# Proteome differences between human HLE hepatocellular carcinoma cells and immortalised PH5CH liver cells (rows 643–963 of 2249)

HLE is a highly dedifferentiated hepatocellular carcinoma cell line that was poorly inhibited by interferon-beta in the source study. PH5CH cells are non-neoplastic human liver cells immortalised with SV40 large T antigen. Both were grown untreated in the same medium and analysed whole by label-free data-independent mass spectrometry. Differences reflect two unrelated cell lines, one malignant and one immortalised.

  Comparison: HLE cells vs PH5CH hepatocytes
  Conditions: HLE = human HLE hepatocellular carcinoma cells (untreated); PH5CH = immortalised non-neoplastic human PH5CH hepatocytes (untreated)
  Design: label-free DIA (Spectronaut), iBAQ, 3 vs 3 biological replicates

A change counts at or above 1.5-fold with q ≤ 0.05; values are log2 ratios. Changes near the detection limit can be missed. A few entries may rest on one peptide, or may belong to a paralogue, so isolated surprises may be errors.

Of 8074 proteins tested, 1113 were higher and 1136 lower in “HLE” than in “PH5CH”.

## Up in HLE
  GDAP1 Ganglioside-induced differentiation-associated protein 1; +1.9
  TRIM21 E3 ubiquitin-protein ligase TRIM21; +1.9
  EEF1AKMT2 EEF1A lysine methyltransferase 2; +1.9
  HIKESHI Protein Hikeshi; +1.9
  WDSUB1 WD repeat, SAM and U-box domain-containing protein 1; +1.9
  NIT1 Deaminated glutathione amidase; +1.9
  DGUOK Deoxyguanosine kinase, mitochondrial; +1.9
  SMS Spermine synthase; +1.9
  RPF1 Ribosome production factor 1; +1.9
  CAT Catalase; +1.9
  C11orf54 Ester hydrolase C11orf54; +1.9
  RNF213 E3 ubiquitin-protein ligase RNF213; +1.9
  ASB9 Ankyrin repeat and SOCS box protein 9; +1.9
  SLC25A30 Kidney mitochondrial carrier protein 1; +1.9
  CYB5R4 Cytochrome b5 reductase 4; +1.8
  ERI1 3'-5' exoribonuclease 1; +1.8
  AASDHPPT L-aminoadipate-semialdehyde dehydrogenase-phosphopantetheinyl transferase; +1.8
  SLC2A3 Solute carrier family 2, facilitated glucose transporter member 3; +1.8
  UBE2E1 Ubiquitin-conjugating enzyme E2 E1; +1.8
  TIMP1 Metalloproteinase inhibitor 1; +1.8
  TMEM9B Transmembrane protein 9B; +1.8
  DCAF6 DDB1- and CUL4-associated factor 6; +1.8
  PRPS1 Ribose-phosphate pyrophosphokinase 1; +1.8
  RAPGEF1 Rap guanine nucleotide exchange factor 1; +1.8
  HEATR3 HEAT repeat-containing protein 3; +1.8
  EVI5 Ecotropic viral integration site 5 protein homolog; +1.8
  NTPCR Cancer-related nucleoside-triphosphatase; +1.8
  C11orf68 UPF0696 protein C11orf68; +1.8
  SQOR Sulfide:quinone oxidoreductase, mitochondrial; +1.8
  DPH5 Diphthine methyl ester synthase; +1.8
  CHPT1 Cholinephosphotransferase 1; +1.8
  EI24 Etoposide-induced protein 2.4 homolog; +1.8
  DCAF8 DDB1- and CUL4-associated factor 8; +1.8
  WDR41 WD repeat-containing protein 41; +1.8
  ZCCHC9 Zinc finger CCHC domain-containing protein 9; +1.8
  APLP2 Amyloid beta precursor like protein 2; +1.8
  ZNF439 Zinc finger protein 439; +1.8
  ACAT1 Acetyl-CoA acetyltransferase, mitochondrial; +1.8
  CEP135 Centrosomal protein of 135 kDa; +1.8
  SVIL Supervillin; +1.8
  ESD S-formylglutathione hydrolase; +1.7
  MAPRE3 Microtubule-associated protein RP/EB family member 3; +1.7
  TULP3 Tubby-related protein 3; +1.7
  EML4 Echinoderm microtubule-associated protein-like 4; +1.7
  ZNF239 Zinc finger protein 239; +1.7
  EVA1A Protein eva-1 homolog A; +1.7
  FAM118B Protein FAM118B; +1.7
  PTPRJ Receptor-type tyrosine-protein phosphatase eta; +1.7
  PAFAH2 Platelet-activating factor acetylhydrolase 2, cytoplasmic; +1.7
  SRPRA Signal recognition particle receptor subunit alpha; +1.7
  GAS2L3 GAS2-like protein 3; +1.7
  ANKRD28 Serine/threonine-protein phosphatase 6 regulatory ankyrin repeat subunit A; +1.7
  IRF2BPL Probable E3 ubiquitin-protein ligase IRF2BPL; +1.7
  SCD Stearoyl-CoA desaturase; +1.7
  HNF1A Hepatocyte nuclear factor 1-alpha; +1.7
  CHD9 Chromodomain-helicase-DNA-binding protein 9; +1.7
  RNF14 E3 ubiquitin-protein ligase RNF14; +1.7
  EPG5 Ectopic P granules protein 5 homolog; +1.7
  PEG10 Retrotransposon-derived protein PEG10; +1.7
  EEA1 Early endosome antigen 1; +1.7
  FAM219B Protein FAM219B; +1.7
  ISOC1 Isochorismatase domain-containing protein 1; +1.7
  TMTC3 Protein O-mannosyl-transferase TMTC3; +1.7
  TRIM4 E3 ubiquitin-protein ligase TRIM4; +1.7
  MEIS1 Homeobox protein Meis1; +1.7
  NME4 Nucleoside diphosphate kinase, mitochondrial; +1.7
  KIF21A Kinesin-like protein KIF21A; +1.7
  DIPK2A Divergent protein kinase domain 2A; +1.7
  CADM1 Cell adhesion molecule 1; +1.7
  TECPR2 Tectonin beta-propeller repeat-containing protein 2; +1.7
  QDPR Dihydropteridine reductase; +1.6
  CD59 CD59 glycoprotein; +1.6
  PRPS2 Ribose-phosphate pyrophosphokinase 2; +1.6
  VIM Vimentin; +1.6
  PRTFDC1 Phosphoribosyltransferase domain-containing protein 1; +1.6
  STX18 Syntaxin-18; +1.6
  POGLUT3 Protein O-glucosyltransferase 3; +1.6
  NDUFB2 NADH dehydrogenase [ubiquinone] 1 beta subcomplex subunit 2, mitochondrial; +1.6
  LNPEP Leucyl-cystinyl aminopeptidase; +1.6
  PI4K2B Phosphatidylinositol 4-kinase type 2-beta; +1.6
  TUBB3 Tubulin beta-3 chain; +1.6
  CCDC97 Coiled-coil domain-containing protein 97; +1.6
  RUSF1 RUS family member 1; +1.6
  ACAD10 Acyl-CoA dehydrogenase family member 10; +1.6
  H1-1 Histone H1.1; +1.6
  MBLAC2 Acyl-coenzyme A thioesterase MBLAC2; +1.6
  NOP9 Nucleolar protein 9; +1.6
  CUTC Copper homeostasis protein cutC homolog; +1.6
  EPS8 Epidermal growth factor receptor kinase substrate 8; +1.6
  COQ8B Atypical kinase COQ8B, mitochondrial; +1.6
  CLNS1A Methylosome subunit pICln; +1.6
  BLVRB Flavin reductase (NADPH); +1.6
  SLC30A6 Zinc transporter 6; +1.6
  TP53I3 Quinone oxidoreductase PIG3; +1.6
  FCHO2 F-BAR domain only protein 2; +1.6
  N4BP2 NEDD4-binding protein 2; +1.6
  HDDC2 5'-deoxynucleotidase HDDC2; +1.6
  NEIL3 Endonuclease 8-like 3; +1.6
  CAPN5 Calpain-5; +1.6
  PPME1 Protein phosphatase methylesterase 1; +1.6
  BOLA3 BolA-like protein 3; +1.6
  SLC25A20 Mitochondrial carnitine/acylcarnitine carrier protein; +1.6
  CHEK1 Serine/threonine-protein kinase Chk1; +1.6
  MSTO1 Protein misato homolog 1; +1.6
  BTBD10 BTB/POZ domain-containing protein 10; +1.6
  CHEK2 Serine/threonine-protein kinase Chk2; +1.6
  PTBP2 Polypyrimidine tract-binding protein 2; +1.6
  APIP Methylthioribulose-1-phosphate dehydratase; +1.6
  AKAP12 A-kinase anchor protein 12; +1.5
  PFKFB3 6-phosphofructo-2-kinase/fructose-2,6-bisphosphatase 3; +1.5
  OCIAD2 OCIA domain-containing protein 2; +1.5
  ARL2BP ADP-ribosylation factor-like protein 2-binding protein; +1.5
  CTSB Cathepsin B; +1.5
  CPT1A Carnitine O-palmitoyltransferase 1, liver isoform; +1.5
  FBXO3 F-box only protein 3; +1.5
  FMNL2 Formin-like protein 2; +1.5
  EHD2 EH domain-containing protein 2; +1.5
  DUS3L tRNA-dihydrouridine(47) synthase [NAD(P)(+)]-like; +1.5
  ZDHHC18 Palmitoyltransferase ZDHHC18; +1.5
  LHFPL2 LHFPL tetraspan subfamily member 2 protein; +1.5
  MAPKAPK3 MAP kinase-activated protein kinase 3; +1.5
  TSEN15 tRNA-splicing endonuclease subunit Sen15; +1.5
  CCDC137 Coiled-coil domain-containing protein 137; +1.5
  ARHGAP32 Rho GTPase-activating protein 32; +1.5
  DLAT Dihydrolipoyllysine-residue acetyltransferase component of pyruvate dehydrogenase complex, mitochondrial; +1.5
  USP28 Ubiquitin carboxyl-terminal hydrolase 28; +1.5
  DNA2 DNA replication ATP-dependent helicase/nuclease DNA2; +1.5
  NLN Neurolysin, mitochondrial; +1.5
  HSP90AB4P Putative heat shock protein HSP 90-beta 4; +1.5
  EPM2AIP1 EPM2A-interacting protein 1; +1.5
  UBE4A Ubiquitin conjugation factor E4 A; +1.5
  UGCG Ceramide glucosyltransferase; +1.5
  RALGAPA2 Ral GTPase-activating protein subunit alpha-2; +1.5
  B9D1 B9 domain-containing protein 1; +1.5
  ECHDC1 Ethylmalonyl-CoA decarboxylase; +1.5
  DDX59 Probable ATP-dependent RNA helicase DDX59; +1.5
  TMX4 Thioredoxin-related transmembrane protein 4; +1.5
  ASAH1 Acid ceramidase; +1.5
  DSP Desmoplakin; +1.5
  EPN2 Epsin-2; +1.5
  GALNT7 N-acetylgalactosaminyltransferase 7; +1.5
  TBC1D5 TBC1 domain family member 5; +1.5
  CFAP36 Cilia- and flagella-associated protein 36; +1.5
  DHDDS Dehydrodolichyl diphosphate synthase complex subunit DHDDS; +1.5
  CAV2 Caveolin-2; +1.5
  IMPDH2 Inosine-5'-monophosphate dehydrogenase 2; +1.5
  WRAP73 WD repeat-containing protein WRAP73; +1.5
  WWC2 Protein WWC2; +1.5
  NFAT5 Nuclear factor of activated T-cells 5; +1.4
  IGF2 Insulin-like growth factor 2; +1.4
  ZC3HAV1L Zinc finger CCCH-type antiviral protein 1-like; +1.4
  IFI35 Interferon-induced 35 kDa protein; +1.4
  ITGA3 Integrin alpha-3; +1.4
  RIN1 Ras and Rab interactor 1; +1.4
  SNX19 Sorting nexin-19; +1.4
  MYADM Myeloid-associated differentiation marker; +1.4
  PRNP Major prion protein; +1.4
  NMI N-myc-interactor; +1.4
  TEX264 Testis-expressed protein 264; +1.4
  AK6 Adenylate kinase isoenzyme 6; +1.4

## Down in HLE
  RUNX1 Runt-related transcription factor 1; -2.2
  GOLM1 Golgi membrane protein 1; -2.2
  TRIM41 E3 ubiquitin-protein ligase TRIM41; -2.2
  PSPH Phosphoserine phosphatase; -2.2
  GUSB Beta-glucuronidase; -2.2
  IFRD1 Interferon-related developmental regulator 1; -2.1
  CDH2 Cadherin-2; -2.1
  PDGFRB Platelet-derived growth factor receptor beta; -2.1
  BCL2L12 Bcl-2-like protein 12; -2.1
  SH3BP4 SH3 domain-binding protein 4; -2.1
  MTSS2 Protein MTSS 2; -2.1
  ZMYM2 Zinc finger MYM-type protein 2; -2.1
  S100A4 Protein S100-A4; -2.1
  EPPK1 Epiplakin; -2.1
  TYSND1 Peroxisomal leader peptide-processing protease; -2.1
  CDR2L Cerebellar degeneration-related protein 2-like; -2.1
  SMARCA4 SWI/SNF-related matrix-associated actin-dependent regulator of chromatin subfamily A member 4; -2.1
  RECQL4 ATP-dependent DNA helicase Q4; -2.1
  TOR2A Torsin-2A; -2.1
  MCCC1 Methylcrotonoyl-CoA carboxylase subunit alpha, mitochondrial; -2.1
  TRIM14 Tripartite motif-containing protein 14; -2.1
  HAUS4 HAUS augmin-like complex subunit 4; -2.1
  SKP2 S-phase kinase-associated protein 2; -2.1
  NR2F2 COUP transcription factor 2; -2.1
  E2F3 Transcription factor E2F3; -2.1
  RBP1 Retinol-binding protein 1; -2.1
  KCTD21 BTB/POZ domain-containing protein KCTD21; -2.0
  BCAR3 Breast cancer anti-estrogen resistance protein 3; -2.0
  THBS4 Thrombospondin-4; -2.0
  CDC42EP2 Cdc42 effector protein 2; -2.0
  DNM1 Dynamin-1; -2.0
  AASS Alpha-aminoadipic semialdehyde synthase, mitochondrial; -2.0
  NUP210 Nuclear pore membrane glycoprotein 210; -2.0
  ACSF3 Malonate--CoA ligase ACSF3, mitochondrial; -2.0
  TSC22D4 TSC22 domain family protein 4; -2.0
  ZKSCAN1 Zinc finger protein with KRAB and SCAN domains 1; -2.0
  NRP1 Neuropilin-1; -2.0
  GRAMD1A Protein Aster-A; -2.0
  DCDC2 Doublecortin domain-containing protein 2; -2.0
  SH3BP1 SH3 domain-binding protein 1; -2.0
  AKR1C3 Aldo-keto reductase family 1 member C3; -2.0
  BRWD1 Bromodomain and WD repeat-containing protein 1; -2.0
  MCOLN1 Mucolipin-1; -2.0
  AP3S2 AP-3 complex subunit sigma-2; -2.0
  SPTBN2 Spectrin beta chain, non-erythrocytic 2; -2.0
  LACTB Serine beta-lactamase-like protein LACTB, mitochondrial; -2.0
  CALD1 Caldesmon; -2.0
  FBN1 Fibrillin-1; -1.9
  CSRP2 Cysteine and glycine-rich protein 2; -1.9
  PHLDA2 Pleckstrin homology-like domain family A member 2; -1.9
  ARHGDIB Rho GDP-dissociation inhibitor 2; -1.9
  TOR1AIP2 Torsin-1A-interacting protein 2; -1.9
  PHF2 Lysine-specific demethylase PHF2; -1.9
  LAMP1 Lysosome-associated membrane glycoprotein 1; -1.9
  CDC42EP3 Cdc42 effector protein 3; -1.9
  RAB27B Ras-related protein Rab-27B; -1.9
  PPIF Peptidyl-prolyl cis-trans isomerase F, mitochondrial; -1.9
  AMMECR1L AMMECR1-like protein; -1.9
  ETV6 Transcription factor ETV6; -1.9
  PLD2 Phospholipase D2; -1.9
  USF2 Upstream stimulatory factor 2; -1.9
  MED26 Mediator of RNA polymerase II transcription subunit 26; -1.9
  SLC2A1 Solute carrier family 2, facilitated glucose transporter member 1; -1.9
  CORO7 Coronin-7; -1.9
  SEMA4C Semaphorin-4C; -1.9
  BCL7B B-cell CLL/lymphoma 7 protein family member B; -1.9
  NCKAP5L Nck-associated protein 5-like; -1.9
  ARRB2 Beta-arrestin-2; -1.9
  HGSNAT Heparan-alpha-glucosaminide N-acetyltransferase; -1.9
  C3 Complement C3; -1.9
  ALDH5A1 Succinate-semialdehyde dehydrogenase, mitochondrial; -1.9
  ARID4A AT-rich interactive domain-containing protein 4A; -1.9
  HDAC4 Histone deacetylase 4; -1.9
  FBLN1 Fibulin-1; -1.9
  MCUB Calcium uniporter regulatory subunit MCUb, mitochondrial; -1.8
  CLN5 Bis(monoacylglycero)phosphate synthase CLN5; -1.8
  SELENOF Selenoprotein F; -1.8
  BIN1 Myc box-dependent-interacting protein 1; -1.8
  WIPI2 WD repeat domain phosphoinositide-interacting protein 2; -1.8
  ITM2C Integral membrane protein 2C; -1.8
  MLPH Melanophilin; -1.8
  ECT2 Protein ECT2; -1.8
  H1-2 Histone H1.2; -1.8
  EVI5L EVI5-like protein; -1.8
  AK4 Adenylate kinase 4, mitochondrial; -1.8
  S100A13 Protein S100-A13; -1.8
  MBD4 Methyl-CpG-binding domain protein 4; -1.8
  CD55 Complement decay-accelerating factor; -1.8
  GOLM2 Protein GOLM2; -1.8
  CNNM4 Metal transporter CNNM4; -1.8
  ZFTRAF1 Zinc finger TRAF-type-containing protein 1; -1.8
  GFM1 Elongation factor G, mitochondrial; -1.8
  COX16 Cytochrome c oxidase assembly protein COX16 homolog, mitochondrial; -1.8
  LMO7 LIM domain only protein 7; -1.8
  CPQ Carboxypeptidase Q; -1.8
  BACC1 BPTF-associated chromatin complex component 1; -1.8
  RFLNB Refilin-B; -1.8
  HMGCS1 Hydroxymethylglutaryl-CoA synthase, cytoplasmic; -1.8
  CTSC Dipeptidyl peptidase 1; -1.8
  HYCC1 Hyccin; -1.8
  FSCN1 Fascin; -1.8
  ZNF316 Zinc finger protein 316; -1.8
  SDC2 Syndecan-2; -1.7
  GTPBP8 GTP-binding protein 8; -1.7
  ETNPPL Ethanolamine-phosphate phospho-lyase; -1.7
  EPHX1 Epoxide hydrolase 1; -1.7
  AKAP17A A-kinase anchor protein 17A; -1.7
  ZNF770 Zinc finger protein 770; -1.7
  HLA-B HLA class I histocompatibility antigen, B alpha chain; -1.7
  ARHGAP18 Rho GTPase-activating protein 18; -1.7
  MBNL2 Muscleblind-like protein 2; -1.7
  JUP Junction plakoglobin; -1.7
  KYAT1 Kynurenine--oxoglutarate transaminase 1; -1.7
  PKP2 Plakophilin-2; -1.7
  TBC1D4 TBC1 domain family member 4; -1.7
  PDXK Pyridoxal kinase; -1.7
  SDCBP Syntenin-1; -1.7
  ACO1 Cytoplasmic aconitate hydratase; -1.7
  EPC1 Enhancer of polycomb homolog 1; -1.7
  CCDC117 Coiled-coil domain-containing protein 117; -1.7
  GCC1 GRIP and coiled-coil domain-containing protein 1; -1.7
  FNTB Protein farnesyltransferase subunit beta; -1.7
  CTSV Cathepsin L2; -1.7
  MAN2B1 Lysosomal alpha-mannosidase; -1.6
  PHAF1 Phagosome assembly factor 1; -1.6
  LMBRD2 G-protein coupled receptor-associated protein LMBRD2; -1.6
  ZHX1 Zinc fingers and homeoboxes protein 1; -1.6
  GAS6 Growth arrest-specific protein 6; -1.6
  SLC7A6 Y+L amino acid transporter 2; -1.6
  EPHB4 Ephrin type-B receptor 4; -1.6
  ZNF706 Zinc finger protein 706; -1.6
  PPA2 Inorganic pyrophosphatase 2, mitochondrial; -1.6
  VPS13B Intermembrane lipid transfer protein VPS13B; -1.6
  TRIR Telomerase RNA component interacting RNase; -1.6
  ERCC6 Chimeric ERCC6-PGBD3 protein; -1.6
  DAG1 Dystroglycan 1; -1.6
  LLGL2 LLGL scribble cell polarity complex component 2; -1.6
  NOL3 Nucleolar protein 3; -1.6
  ATAD2 ATPase family AAA domain-containing protein 2; -1.6
  HMGN5 High mobility group nucleosome-binding domain-containing protein 5; -1.6
  GOLIM4 Golgi integral membrane protein 4; -1.6
  TMED1 Transmembrane emp24 domain-containing protein 1; -1.6
  GATAD2A Transcriptional repressor p66-alpha; -1.6
  RICTOR Rapamycin-insensitive companion of mTOR; -1.6
  NDRG2 Protein NDRG2; -1.5
  DTNA Dystrobrevin alpha; -1.5
  MSRA Mitochondrial peptide methionine sulfoxide reductase; -1.5
  HTATIP2 Protein HTATIP2; -1.5
  SLC25A32 Solute carrier family 25 member 32; -1.5
  CYRIA CYFIP-related Rac1 interactor A; -1.5
  DNAJB1 DnaJ homolog subfamily B member 1; -1.5
  TRIM24 Transcription intermediary factor 1-alpha; -1.5
  AHR Aryl hydrocarbon receptor; -1.5
  ARF1 ADP-ribosylation factor 1; -1.5
  DERL1 Derlin-1; -1.5
  CCDC14 Coiled-coil domain-containing protein 14; -1.5
  IGSF8 Immunoglobulin superfamily member 8; -1.5
  INF2 Inverted formin-2; -1.5
  AKIRIN2 Akirin-2; -1.5
  RABL3 Rab-like protein 3; -1.5
  ESRRA Steroid hormone receptor ERR1; -1.5